## H2BC12 – histone H2B type 1-K in Sus scrofa

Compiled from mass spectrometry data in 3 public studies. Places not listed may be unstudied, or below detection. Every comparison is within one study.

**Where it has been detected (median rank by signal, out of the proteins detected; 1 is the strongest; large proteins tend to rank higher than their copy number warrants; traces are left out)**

* airway leukocytes: #8 of 2400 (1 study)
* heart left ventricle: #400 of 1300 (1 study)
* pancreas: #1100 of 6000 (1 study)